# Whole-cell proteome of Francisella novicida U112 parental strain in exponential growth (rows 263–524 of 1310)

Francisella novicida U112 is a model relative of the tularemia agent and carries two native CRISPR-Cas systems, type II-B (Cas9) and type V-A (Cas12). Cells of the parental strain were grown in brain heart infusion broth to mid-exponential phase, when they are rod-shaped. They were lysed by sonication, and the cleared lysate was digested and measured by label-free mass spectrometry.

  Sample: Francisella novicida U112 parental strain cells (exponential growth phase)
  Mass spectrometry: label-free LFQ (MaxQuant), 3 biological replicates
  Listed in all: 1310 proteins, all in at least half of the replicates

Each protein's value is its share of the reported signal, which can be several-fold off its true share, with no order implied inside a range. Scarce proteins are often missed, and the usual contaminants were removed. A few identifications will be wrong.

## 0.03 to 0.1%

| gene | name |
| --- | --- |
| adhC | S-(hydroxymethyl)glutathione dehydrogenase |
| apt | Adenine phosphoribosyltransferase |
| argS | Arginine--tRNA ligase |
| bamA | Outer membrane protein assembly factor BamA |
| birA | Bifunctional ligase/repressor BirA |
| carA | Carbamoyl phosphate synthase small chain |
| carB | Carbamoyl phosphate synthase large chain |
| cas9 | CRISPR-associated endonuclease Cas9 |
| clpX | ATP-dependent Clp protease ATP-binding subunit ClpX |
| coaX | Type III pantothenate kinase |
| cydA | Cytochrome bd-I terminal oxidase subunit I |
| cynT | Carbonic anhydrase |
| cyoA | Ubiquinol oxidase subunit 2 |
| cysS | Cysteine--tRNA ligase |
| ddl | D-alanine--D-alanine ligase |
| deaD | ATP-dependent RNA helicase DeaD |
| deoB | Phosphopentomutase |
| dxs | 1-deoxy-D-xylulose-5-phosphate synthase |
| erpA | Iron-sulfur cluster insertion protein ErpA |
| fabH | Beta-ketoacyl-[acyl-carrier-protein] synthase III |
| fimV | Type IV pili, pilus assembly protein |
| FTN_0022 | Histidine acid phosphatase |
| FTN_0033 | chorismate mutase |
| FTN_0039 | Uncharacterized protein |
| FTN_0042 | Uncharacterized protein |
| FTN_0043 | Type VI secretion system contractile sheath large subunit |
| FTN_0065 | Uncharacterized protein |
| FTN_0077 | Uncharacterized protein |
| FTN_0091 | Uncharacterized protein |
| FTN_0109 | Uncharacterized protein |
| FTN_0131 | Uncharacterized protein |
| FTN_0141 | ABC transporter, ATP-binding protein |
| FTN_0149 | Peptidase M14 domain-containing protein |
| FTN_0157 | Uncharacterized protein |
| FTN_0183 | Manganese/Zinc/Iron chelate uptake transporter family protein |
| FTN_0191 | Polar amino acid uptake transporter |
| FTN_0203 | Uncharacterized protein |
| FTN_0275 | Uncharacterized protein |
| FTN_0292 | Uncharacterized protein |
| FTN_0322 | VacJ like lipoprotein |
| FTN_0323 | BolA family protein |
| FTN_0340 | Uncharacterized protein |
| FTN_0408 | Mannose-6-phosphate isomerase |
| FTN_0429 | Uncharacterized protein |
| FTN_0430 | Type IV secretion system putative lipoprotein virB7 |
| FTN_0444 | Uncharacterized protein |
| FTN_0504 | Lysine decarboxylase |
| FTN_0547 | Probable Fe(2+)-trafficking protein |
| FTN_0575 | Uncharacterized protein |
| FTN_0595 | Uncharacterized protein |
| FTN_0618 | ROK family protein |
| FTN_0643 | Uncharacterized protein |
| FTN_0710 | Type I restriction enzyme endonuclease subunit |
| FTN_0765 | Choloylglycine hydrolase family protein |
| FTN_0782 | Uncharacterized protein |
| FTN_0788 | Uncharacterized protein |
| FTN_0791 | Uncharacterized protein |
| FTN_0861 | 8-amino-7-oxononanoate synthase |
| FTN_0869 | Uncharacterized protein |
| FTN_0917 | Serine-type D-Ala-D-Ala carboxypeptidase |
| FTN_0963 | aldehyde dehydrogenase (NAD(+)) |
| FTN_0964 | Dehydrogenase |
| FTN_0974 | Haloacid dehalogenase-like hydrolase |
| FTN_1020 | Uncharacterized protein |
| FTN_1028 | Probable transcriptional regulatory protein FTN_1028 |
| FTN_1029 | Glyoxalase |
| FTN_1049 | Oxidoreductase |
| FTN_1074 | X-prolyl aminopeptidase 2 |
| FTN_1093 | Uncharacterized protein |
| FTN_1111 | Mur ligase family protein |
| FTN_1133 | Uncharacterized protein |
| FTN_1171 | DUF403 domain-containing protein |
| FTN_1210 | Ribokinase, pfkB family |
| FTN_1279 | Uncharacterized protein |
| FTN_1367 | Uncharacterized protein |
| FTN_1382 | Uncharacterized protein |
| FTN_1390 | Zn-dependent hydrolase |
| FTN_1445 | Uncharacterized protein |
| FTN_1688 | Uncharacterized protein |
| FTN_1719 | Formate dehydrogenase |
| FTN_1735 | Uncharacterized protein |
| fumA | Fumarate hydratase class I |
| gatA | Glutamyl-tRNA(Gln) amidotransferase subunit A |
| gatB | Aspartyl/glutamyl-tRNA(Asn/Gln) amidotransferase subunit B |
| gatC | Glu-tRNAGln amidotransferase C subunit |
| gcvH1 | Glycine cleavage system H protein |
| gcvPA | Probable glycine dehydrogenase (decarboxylating) subunit 1 |
| gcvPB | Probable glycine dehydrogenase (decarboxylating) subunit 2 |
| gcvT | Aminomethyltransferase |
| glgP | Alpha-1,4 glucan phosphorylase |
| glnS | glutamine--tRNA ligase |
| gloA | lactoylglutathione lyase |
| glpD | Glycerol-3-phosphate dehydrogenase |
| glpK | Glycerol kinase |
| gltX | Glutamate--tRNA ligase |
| glyQ | Glycine--tRNA ligase alpha subunit |
| glyS | Glycine--tRNA ligase beta subunit |
| gplX | Fructose-1,6-bisphosphatase |
| hemE | Uroporphyrinogen decarboxylase |
| hemL | Glutamate-1-semialdehyde 2,1-aminomutase |
| hflB | ATP-dependent zinc metalloprotease FtsH |
| hitA | Histidine triad (HIT) family protein |
| ileS | Isoleucine--tRNA ligase |
| ilvE | Branched-chain-amino-acid aminotransferase |
| ilvN | acetolactate synthase |
| ispG | 4-hydroxy-3-methylbut-2-en-1-yl diphosphate synthase (flavodoxin) |
| ispH | 4-hydroxy-3-methylbut-2-enyl diphosphate reductase |
| kdsA | 2-dehydro-3-deoxyphosphooctonate aldolase |
| lepA | Elongation factor 4 |
| leuA | 2-isopropylmalate synthase |
| leuC | 3-isopropylmalate dehydratase |
| leuD | 3-isopropylmalate dehydratase small subunit |
| lipA | Lipoyl synthase |
| lon | Lon protease |
| lpxA | UDP-N-acetylglucosamine acyltransferase |
| lpxC | UDP-3-O-acyl-N-acetylglucosamine deacetylase |
| lpxD | UDP-3-O-acylglucosamine N-acyltransferase |
| lysU | Lysine--tRNA ligase |
| mdaB | NADPH-quinone reductase (Modulator of drug activity B) |
| metG | Methionine--tRNA ligase |
| metK | S-adenosylmethionine synthase |
| metN | Methionine uptake transporter (MUT) family protein |
| mglA | Macrophage growth locus, protein A |
| mglB | Macrophage growth locus, subunit B |
| minC | Probable septum site-determining protein MinC |
| minE | Cell division topological specificity factor |
| mnmG | tRNA uridine 5-carboxymethylaminomethyl modification enzyme MnmG |
| msrA | Peptide methionine sulfoxide reductase MsrA |
| nadA | quinolinate synthase |
| nuoE | NADH-quinone oxidoreductase subunit E |
| nuoI | NADH-quinone oxidoreductase subunit I |
| ostA2 | LPS-assembly protein LptD |
| parB | Chromosome partition protein B |
| pcm | Protein-L-isoaspartate O-methyltransferase |
| pdxT | Pyridoxal 5'-phosphate synthase subunit PdxT |
| pgi | Glucose-6-phosphate isomerase |
| pilM | Type IV pili, pilus assembly protein |
| plsY | Glycerol-3-phosphate acyltransferase |
| potG | Spermidine/putrescine import ATP-binding protein PotA |
| ppx | Exopolyphosphatase |
| prfA | Peptide chain release factor 1 |
| prlC | oligopeptidase A |
| prmB | Ribosomal protein uL3 glutamine methyltransferase |
| proS | Proline--tRNA ligase |
| prsA | Ribose-phosphate pyrophosphokinase |
| purB | adenylosuccinate lyase |
| purD | Multifunctional fusion protein |
| purH | Bifunctional purine biosynthesis protein PurH |
| purL | Phosphoribosylformylglycinamidine synthase |
| purM | Phosphoribosylformylglycinamidine cyclo-ligase |
| pyrG | CTP synthase |
| rbfA | Ribosome-binding factor A |
| recA | Protein RecA |
| rimO | Ribosomal protein uS12 methylthiotransferase RimO |
| rimP | Ribosome maturation factor RimP |
| rlmD | 23S rRNA (uracil(1939)-C(5))-methyltransferase RlmD |
| rph | Ribonuclease PH |
| sdhC | Succinate dehydrogenase cytochrome b556 subunit |
| secA | Protein translocase subunit SecA |
| secB1 | Protein-export protein SecB 1 |
| secD | Protein translocase subunit SecD |
| secE | Protein translocase subunit SecE |
| serC | Phosphoserine aminotransferase |
| ssb | Single-stranded DNA-binding protein |
| sufB | SufS activator complex, sufB subunit |
| sufC | SufS activator complex, sufC subunit |
| thrC | Threonine synthase |
| tolQ | Group A colicin translocation tolQ protein |
| trpB | Tryptophan synthase beta chain |
| trpC | Multifunctional fusion protein |
| udhA | Soluble pyridine nucleotide transhydrogenase |
| uppS | Ditrans,polycis-undecaprenyl-diphosphate synthase ((2E,6E)-farnesyl-diphosphate specific) |
| valS | Valine--tRNA ligase |
| wbtF | NAD dependent epimerase |
| wbtQ | Aminotransferase |
| ychF | Ribosome-binding ATPase YchF |
| yhbG | Lipopolysaccharide export system ATP-binding protein LptB |
| yidC | Membrane protein insertase YidC |

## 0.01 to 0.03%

| gene | protein |
| --- | --- |
| acs | acetate--CoA ligase |
| aroH | chorismate mutase |
| asd | aspartate-semialdehyde dehydrogenase |
| atpE | ATP synthase subunit c |
| cdd | Cytidine deaminase |
| cfa | Cyclopropane fatty acid synthase, methyltransferase |
| chiA | Chitinase, glycosyl hydrolase family 18 |
| cutC | PF03932 family protein CutC |
| def | Peptide deformylase |
| der | GTPase Der |
| dfp | Coenzyme A biosynthesis bifunctional protein CoaBC |
| dnaB | Replicative DNA helicase |
| dnaJ | Chaperone protein DnaJ |
| folD | Bifunctional protein FolD |
| FTN_0006 | Uncharacterized protein |
| FTN_0088 | Lactam utilization protein |
| FTN_0120 | Rhodanese-related sulfurtransferase |
| FTN_0134 | Carboxylesterase/phospholipase family protein |
| FTN_0139 | Uncharacterized protein |
| FTN_0158 | L-threonylcarbamoyladenylate synthase |
| FTN_0388 | Uncharacterized protein |
| FTN_0428 | Uncharacterized protein |
| FTN_0546 | Dolichyl-phosphate-mannose-protein mannosyltransferase family protein |
| FTN_0565 | Uncharacterized protein |
| FTN_0682 | UPF0434 protein FTN_0682 |
| FTN_0752 | Core domain-containing protein |
| FTN_0807 | Short chain dehydrogenase |
| FTN_0818 | Lipase/esterase |
| FTN_0900 | Uncharacterized protein |
| FTN_0901 | Isomerase |
| FTN_0925 | Uncharacterized protein |
| FTN_0962 | 2-oxoadipate dioxygenase/decarboxylase |
| FTN_1009 | Succinylglutamate desuccinylase/Aspartoacylase catalytic domain-containing protein |
| FTN_1072 | Beta-lactamase |
| FTN_1075 | Purine nucleoside phosphorylase |
| FTN_1158 | Methyltransferase |
| FTN_1163 | Oligoketide cyclase/lipid transport protein |
| FTN_1172 | Uncharacterized protein |
| FTN_1238 | YecA family protein |
| FTN_1348 | Acetyltransferase |
| FTN_1405 | ATP-binding cassette (ABC) superfamily protein |
| FTN_1447 | Uncharacterized protein |
| FTN_1517 | Uncharacterized protein |
| FTN_1526 | Dihydrolipoamide dehydrogenase |
| FTN_1542 | UPF0246 protein FTN_1542 |
| FTN_1557 | 2-oxoglutarate-dependent ethylene/succinate-forming enzyme |
| FTN_1695 | Uncharacterized protein |
| galE | UDP-glucose 4-epimerase |
| hemB | Delta-aminolevulinic acid dehydratase |
| hflC | Protein HflC |
| hflK | Protein HflK |
| hpt | Hypoxanthine phosphoribosyltransferase |
| htpX | Zn-dependent protease with chaperone function |
| lipB | Octanoyltransferase |
| lptE | LPS-assembly lipoprotein LptE |
| metlQ | Methionine uptake transporter (MUT) family protein, membrane and periplasmic protein |
| mtn | adenosylhomocysteine nucleosidase |
| mutS | DNA mismatch repair protein MutS |
| nadE | NH(3)-dependent NAD(+) synthetase |
| nuoJ | NADH-quinone oxidoreductase subunit J |
| nusB | Transcription antitermination protein NusB |
| obg | GTPase Obg |
| prfC | Peptide chain release factor 3 |
| purF | Amidophosphoribosyltransferase |
| pyrF | Orotidine 5-phosphate decarboxylase |
| pyrH | Uridylate kinase |
| rbsK | Ribokinase |
| rpe | Ribulose-phosphate 3-epimerase |
| rsuA | Pseudouridine synthase |
| sdaA | L-serine dehydratase |
| secF | Protein-export membrane protein SecF |
| serA | D-3-phosphoglycerate dehydrogenase |
| slt | Soluble lytic murein transglycosylase |
| sohB | Peptidase family S49 protein |
| sufD | SufS activator complex, sufD subunit |
| talA | Transaldolase |
| thrA | Bifunctional aspartokinase/homoserine dehydrogenase |
| trpA | Tryptophan synthase alpha chain |
| trpS | tryptophan--tRNA ligase |
| ttcA1 | tRNA-cytidine(32) 2-sulfurtransferase 1 |
| ubiE | Ubiquinone/menaquinone biosynthesis C-methyltransferase UbiE |
| udk | Uridine kinase |
| upp | Uracil phosphoribosyltransferase |
| yrbI | 3-deoxy-D-manno-octulosonate 8-phosphate phosphatase KdsC |